Title: Senescent versus proliferating human IMR90 fibroblast proteomes under bortezomib [1-288 of 577]

Replicatively senescent (late-passage) and proliferating (early-passage) human IMR90 lung fibroblasts were both exposed to 8 µM of the proteasome inhibitor bortezomib for 4 hours and then compared. This shows which differences between senescent and dividing cells persist while proteasomal degradation is blocked.

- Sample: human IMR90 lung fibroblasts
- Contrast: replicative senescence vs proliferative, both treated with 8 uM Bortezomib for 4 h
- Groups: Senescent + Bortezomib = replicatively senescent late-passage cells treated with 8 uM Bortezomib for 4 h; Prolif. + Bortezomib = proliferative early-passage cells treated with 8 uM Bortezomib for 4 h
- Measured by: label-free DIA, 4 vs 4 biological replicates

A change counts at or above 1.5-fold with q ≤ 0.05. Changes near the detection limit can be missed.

Of 8902 proteins compared, 232 were higher and 345 lower in “Senescent + Bortezomib” than in “Prolif. + Bortezomib”.

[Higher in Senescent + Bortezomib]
- PTGS1; 4.9x, 4/4 agree
- NMES1; 4.3x, 4/4 agree
- QPRT; 4x, 4/4 agree
- CALB2; 3.9x, 4/4 agree
- SFRP1; 3.8x, 4/4 agree
- ELFN1; 3.6x, 4/4 agree
- COL11A1; 3.5x, 4/4 agree
- SERPINI1; 3.1x, 4/4 agree
- SYPL2; 3.1x, 3/3 agree
- SERPINB2; 2.8x, 4/4 agree
- RRAD; 2.8x, 4/4 agree
- COL15A1; 2.8x, 4/4 agree
- LPIN3; 2.7x, 4/4 agree
- COL7A1; 2.6x, 4/4 agree
- AK4; 2.6x, 4/4 agree
- NRG1; 2.6x, 4/4 agree
- FRY; 2.6x, 4/4 agree
- DYSF; 2.6x, 4/4 agree
- TNFAIP2; 2.6x, 4/4 agree
- CPNE7; 2.6x, 4/4 agree
- TRPV4; 2.5x, 4/4 agree
- CD55; 2.5x, 4/4 agree
- KYNU; 2.5x, 4/4 agree
- BAIAP2L1; 2.4x, 4/4 agree
- ITPR3; 2.3x, 4/4 agree
- GPR155; 2.3x, 4/4 agree
- PLCB4; 2.3x, 4/4 agree
- CPPED1; 2.2x, 4/4 agree
- RAB3IL1; 2.2x, 4/4 agree
- ALDH5A1; 2.2x, 4/4 agree
- ERAP2; 2.2x, 4/4 agree
- TSPAN10; 2.2x, 4/4 agree
- ARHGEF28; 2.2x, 4/4 agree
- OTUB2; 2.2x, 4/4 agree
- TXNIP; 2.1x, 4/4 agree
- F3; 2.1x, 4/4 agree
- PGM5; 2.1x, 4/4 agree
- TPD52L1; 2.1x, 4/4 agree
- XIRP1; 2.1x, 4/4 agree
- CARD16; 2.1x, 4/4 agree
- GPAT3; 2.1x, 4/4 agree
- TRIM22; 2x, 4/4 agree
- PPM1H; 2x, 4/4 agree
- FMN1; 2x, 4/4 agree
- TMEM158; 2x, 4/4 agree
- FGF1; 2x, 4/4 agree
- SAMD9L; 2x, 4/4 agree
- DOCK9; 2x, 4/4 agree
- TGFB2; 2x, 4/4 agree
- DDR1; 2x, 3/3 agree
- OXTR; 2x, 4/4 agree
- ARHGAP6; 2x, 4/4 agree
- FN3K; 2x, 4/4 agree
- BTBD8; 1.9x, 4/4 agree
- CPA4; 1.9x, 4/4 agree
- EPHX4; 1.9x, 4/4 agree
- KCNK6; 1.9x, 4/4 agree
- SQOR; 1.9x, 4/4 agree
- SGIP1; 1.9x, 4/4 agree
- MME; 1.9x, 4/4 agree
- MFSD3; 1.9x, 4/4 agree
- CELF2; 1.9x, 4/4 agree
- CRYBG1; 1.9x, 4/4 agree
- NR4A1; 1.9x, 4/4 agree
- LUM; 1.9x, 4/4 agree
- IDUA; 1.8x, 4/4 agree
- ANXA3; 1.8x, 4/4 agree
- FBXO2; 1.8x, 4/4 agree
- SYNGR3; 1.8x, 4/4 agree
- OXR1; 1.8x, 4/4 agree
- GYG2; 1.8x, 4/4 agree
- ADAMTSL1; 1.8x, 4/4 agree
- RAB40B; 1.8x, 4/4 agree
- NCAM2; 1.8x, 4/4 agree
- PDK1; 1.8x, 4/4 agree
- PODXL; 1.8x, 4/4 agree
- DMPK; 1.8x, 4/4 agree
- OPLAH; 1.8x, 4/4 agree
- ELFN2; 1.8x, 4/4 agree
- EPAS1; 1.8x, 4/4 agree
- FGD4; 1.8x, 4/4 agree
- STXBP2; 1.8x, 4/4 agree
- NTSR1; 1.8x, 4/4 agree
- PPARG; 1.8x, 4/4 agree
- CKB; 1.8x, 4/4 agree
- PROSER2; 1.8x, 4/4 agree
- CASS4; 1.8x, 4/4 agree
- FBXL2; 1.8x, 4/4 agree
- SNTB1; 1.8x, 4/4 agree
- MAMDC2; 1.8x, 4/4 agree
- NPTX1; 1.7x, 4/4 agree
- PSD3; 1.7x, 4/4 agree
- MMP2; 1.7x, 4/4 agree
- MCTP2; 1.7x, 4/4 agree
- FBXL8; 1.7x, 4/4 agree
- PCMTD1; 1.7x, 4/4 agree
- SLC2A13; 1.7x, 4/4 agree
- OGFRL1; 1.7x, 4/4 agree
- ADA; 1.7x, 4/4 agree
- MTARC2; 1.7x, 4/4 agree
- TBC1D2; 1.7x, 4/4 agree
- PRICKLE1; 1.7x, 4/4 agree
- SEMA3C; 1.7x, 4/4 agree
- SAMD9; 1.7x, 4/4 agree
- WIPI1; 1.7x, 4/4 agree
- HTATIP2; 1.7x, 4/4 agree
- HSPA4L; 1.7x, 4/4 agree
- MOCS1; 1.7x, 4/4 agree
- SLC17A5; 1.7x, 4/4 agree
- HSD3B7; 1.7x, 4/4 agree
- CLDN1; 1.7x, 4/4 agree
- DHRS1; 1.7x, 4/4 agree
- GALNT5; 1.7x, 4/4 agree
- HBP1; 1.7x, 4/4 agree
- CHN1; 1.7x, 4/4 agree
- ANXA4; 1.7x, 4/4 agree
- JMY; 1.7x, 4/4 agree
- RRM2B; 1.7x, 4/4 agree
- TMTC1; 1.6x, 4/4 agree
- CERS1; 1.6x, 4/4 agree
- STC1; 1.6x, 4/4 agree
- HPCAL1; 1.6x, 4/4 agree
- HFE; 1.6x, 4/4 agree
- PSMB9; 1.6x, 4/4 agree
- ACAD11; 1.6x, 4/4 agree
- SERPINB1; 1.6x, 4/4 agree
- CES2; 1.6x, 4/4 agree
- MYLK; 1.6x, 4/4 agree
- ARHGEF6; 1.6x, 4/4 agree
- ALDH2; 1.6x, 4/4 agree

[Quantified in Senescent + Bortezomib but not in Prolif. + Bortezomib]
- WNT16; 4/4 replicates
- SLC6A15; 4/4 replicates
- AR; 4/4 replicates
- TMEM53; 4/4 replicates
- SCIN; 4/4 replicates
- RHBDD3; 4/4 replicates
- PRKCZ; 4/4 replicates
- DEDD2; 4/4 replicates
- HYLS1; 4/4 replicates
- CACNA1A; 4/4 replicates

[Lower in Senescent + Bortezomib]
- NDN; 13x, 4/4 agree
- KRT7; 8.9x, 4/4 agree
- PRXL2A; 6.7x, 4/4 agree
- KRT18; 5.2x, 4/4 agree
- PNPLA4; 4.8x, 2/2 agree
- TP53I11; 4.2x, 3/3 agree
- CPM; 3.9x, 2/2 agree
- PDE1C; 3.8x, 4/4 agree
- LYN; 3.7x, 3/3 agree
- QNG1; 3.6x, 4/4 agree
- CTAG2; 3.5x, 3/3 agree
- DES; 3.4x, 4/4 agree
- SULF1; 3.4x, 3/3 agree
- KRT19; 3.3x, 4/4 agree
- KCTD15; 3.1x, 3/3 agree
- CRMP1; 3x, 4/4 agree
- IRF6; 2.9x, 4/4 agree
- ENDOD1; 2.9x, 4/4 agree
- HVCN1; 2.7x, 4/4 agree
- SEL1L3; 2.6x, 4/4 agree
- AMIGO2; 2.6x, 4/4 agree
- CTHRC1; 2.5x, 4/4 agree
- PDGFRA; 2.5x, 4/4 agree
- ARRB2; 2.5x, 4/4 agree
- ZFHX4; 2.5x, 4/4 agree
- STEAP1; 2.4x, 4/4 agree
- SLC7A14; 2.4x, 4/4 agree
- SAMD11; 2.4x, 4/4 agree
- CGAS; 2.4x, 4/4 agree
- LGALSL; 2.4x, 2/2 agree
- AKR1B10; 2.4x, 4/4 agree
- CD320; 2.3x, 4/4 agree
- FBLN2; 2.3x, 2/2 agree
- ACOX2; 2.3x, 4/4 agree
- PDLIM3; 2.3x, 4/4 agree
- HPDL; 2.3x, 4/4 agree
- BDKRB1; 2.3x, 4/4 agree
- GANC; 2.3x, 4/4 agree
- CDC6; 2.2x, 4/4 agree
- CARMIL2; 2.2x, 4/4 agree
- CCNE2; 2.2x, 4/4 agree
- MEX3A; 2.2x, 4/4 agree
- SLC12A7; 2.1x, 4/4 agree
- MIS18BP1; 2.1x, 2/2 agree
- FGFRL1; 2.1x, 2/2 agree
- DGKI; 2.1x, 4/4 agree
- ATAD5; 2.1x, 4/4 agree
- SLC6A6; 2.1x, 4/4 agree
- TMEM106C; 2.1x, 3/3 agree
- CRYAB; 2.1x, 4/4 agree
- CBX2; 2.1x, 4/4 agree
- CPT1C; 2x, 4/4 agree
- S1PR1; 2x, 4/4 agree
- ORC1; 2x, 4/4 agree
- SEMA5A; 2x, 2/2 agree
- PTMA; 2x, 4/4 agree
- ADGRG6; 2x, 4/4 agree
- PCDHGA11; 2x, 3/3 agree
- LDB2; 2x, 4/4 agree
- DNALI1; 2x, 2/2 agree
- MAB21L2; 2x, 3/3 agree
- SLC7A11; 2x, 4/4 agree
- ATAD2; 2x, 4/4 agree
- SDC1; 2x, 4/4 agree
- PPP1R13L; 2x, 4/4 agree
- PRR3; 1.9x, 4/4 agree
- CA13; 1.9x, 3/3 agree
- PTGS2; 1.9x, 4/4 agree
- NEIL3; 1.9x, 4/4 agree
- ADGRA3; 1.9x, 4/4 agree
- ESCO2; 1.9x, 4/4 agree
- PCDHGA4; 1.9x, 3/3 agree
- DNA2; 1.9x, 4/4 agree
- UHRF1; 1.9x, 4/4 agree
- PHETA2; 1.9x, 4/4 agree
- RAD54B; 1.9x, 4/4 agree
- CD274; 1.9x, 4/4 agree
- CDCA4; 1.9x, 4/4 agree
- ZNF503; 1.9x, 4/4 agree
- ETAA1; 1.9x, 4/4 agree
- ODC1; 1.9x, 4/4 agree
- ARHGAP19; 1.9x, 4/4 agree
- NPR3; 1.9x, 4/4 agree
- HELLS; 1.9x, 4/4 agree
- CDCA7; 1.9x, 4/4 agree
- CDH6; 1.9x, 4/4 agree
- EFNB1; 1.8x, 4/4 agree
- MCM10; 1.8x, 4/4 agree
- TMEM164; 1.8x, 4/4 agree
- TGFB1; 1.8x, 4/4 agree
- PLEKHG3; 1.8x, 3/3 agree
- TSPYL5; 1.8x, 4/4 agree
- LAPTM4B; 1.8x, 4/4 agree
- ITGA1; 1.8x, 4/4 agree
- PRRX2; 1.8x, 4/4 agree
- PJA1; 1.8x, 4/4 agree
- TCF19; 1.8x, 4/4 agree
- CIT; 1.8x, 4/4 agree
- VWA5A; 1.8x, 4/4 agree
- FBXO5; 1.8x, 4/4 agree
- EZH2; 1.8x, 4/4 agree
- MYNN; 1.8x, 4/4 agree
- ADARB1; 1.8x, 4/4 agree
- TIPIN; 1.8x, 4/4 agree
- KCTD6; 1.8x, 3/3 agree
- AKAP12; 1.8x, 4/4 agree
- CLSPN; 1.8x, 4/4 agree
- HES1; 1.8x, 2/2 agree
- PRIM1; 1.8x, 4/4 agree
- H3C1/H3-4/H3C15; 1.8x, 4/4 agree
- PCLAF; 1.8x, 4/4 agree
- WDR76; 1.8x, 4/4 agree
- CDC45; 1.8x, 4/4 agree
- CKS1B; 1.8x, 4/4 agree
- CENPW; 1.8x, 4/4 agree
- SUV39H1; 1.8x, 4/4 agree
- ITGA11; 1.8x, 2/2 agree
- PAGR1; 1.8x, 4/4 agree
- H1-4; 1.8x, 4/4 agree
- CENPQ; 1.8x, 2/2 agree
- VLDLR; 1.7x, 2/2 agree
- COL14A1; 1.7x, 3/3 agree
- NRP1; 1.7x, 4/4 agree
- BEND3; 1.7x, 4/4 agree
- GMNN; 1.7x, 4/4 agree
- FANCD2; 1.7x, 4/4 agree
- CCDC8; 1.7x, 4/4 agree
- EGLN2; 1.7x, 3/3 agree
- SLFN11; 1.7x, 4/4 agree
- POLA1; 1.7x, 4/4 agree
- CENPP; 1.7x, 4/4 agree

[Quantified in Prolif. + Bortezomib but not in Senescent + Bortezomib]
- RBP1; 4/4 replicates
- PHYHD1; 4/4 replicates
- DSG2; 4/4 replicates
- HSPB7; 4/4 replicates
- ROR2; 4/4 replicates
- SCUBE3; 4/4 replicates
- TRIM55; 4/4 replicates
- HEPH; 4/4 replicates
- NETO2; 4/4 replicates
- TENT5A; 4/4 replicates
- VANGL2; 4/4 replicates
- KIF21A; 4/4 replicates
- SLC2A12; 4/4 replicates
- ALDH1A3; 4/4 replicates
- LAMA5; 4/4 replicates
- EPDR1; 4/4 replicates
- MYRF; 4/4 replicates

Cell-cycle and replication proteins such as EZH2, UBE2C, RRM2, CDCA2 and condensin II subunit NCAPG2 are lower in senescent cells, and so is histone H4, fitting their arrested state. Higher in senescent cells are SERPINB2, collagens and calretinin. Necdin and keratins 7, 18 and 19 drop steeply. The four replicates per group are cultures split from a single frozen aliquot of one growth curve, so they are not independent cultures.